**Chrm4 (Muscarinic acetylcholine receptor M4) in Mus musculus**

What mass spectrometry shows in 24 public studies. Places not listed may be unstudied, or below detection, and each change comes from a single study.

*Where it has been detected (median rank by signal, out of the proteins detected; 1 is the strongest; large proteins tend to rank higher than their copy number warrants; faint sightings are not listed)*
• cortex: no. 2200 of 6700 (1 study)
• striatum: no. 2400 of 5700 (5 studies, 2400 to 2600)
• nucleus accumbens: no. 2500 of 5400 (1 study)
• cerebral cortex: no. 3000 of 7100 (2 studies, 2300 to 3700)
• corpus callosum: no. 2800 of 4500 (1 study)
• brain: no. 3500 of 6900 (5 studies, 3200 to 5200)
• hippocampus: no. 3600 of 6800 (5 studies, 2500 to 3800)
• thalamus: no. 5000 of 8800 (1 study)
• cortical neurons: no. 5300 of 8600 (1 study)

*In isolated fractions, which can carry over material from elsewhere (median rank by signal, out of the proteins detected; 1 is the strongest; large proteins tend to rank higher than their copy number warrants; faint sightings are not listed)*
• striatum, synaptosomes: no. 1900 of 7800 (1 study)

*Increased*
• brain of C57BL/6J mice; 4 weeks vs 1 week of age: 6.9-fold (n=9)

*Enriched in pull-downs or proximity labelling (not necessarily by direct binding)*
• biotinylated proteins captured from hippocampal CA1 pyramidal neurons of mice; PSD95 intrabody-TurboID vs control TurboID, wild-type mice, 1 month: 2.4-fold (n=4)

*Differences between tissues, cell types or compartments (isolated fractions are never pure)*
• Mus musculus; kidney vs brain: 3.1-fold lower (n=2)
• Mus musculus; liver vs brain: 2.8-fold lower (n=2)

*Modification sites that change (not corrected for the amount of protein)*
• S246+S252 phosphorylation (P32211): cortex of 4-6 week-old mice; TrkC D240A;D242A knock-in vs wild type: 1.6-fold higher (n=4)
• S246+S252 phosphorylation (P32211): hippocampus of 4-week-old mice; TrkC D240A;D242A knock-in vs wild type: 1.4-fold higher (n=4)
• S252 phosphorylation (P32211): cultured hippocampal neurons from mouse embryos (DIV21); high KCl (56 mM, 5 min) vs low KCl (5.6 mM, 5 min): 1.4-fold higher (n=4)
• T240 phosphorylation (P32211): hippocampus of 4-week-old mice; TrkC D240A;D242A knock-in vs wild type: 1.4-fold higher (n=4)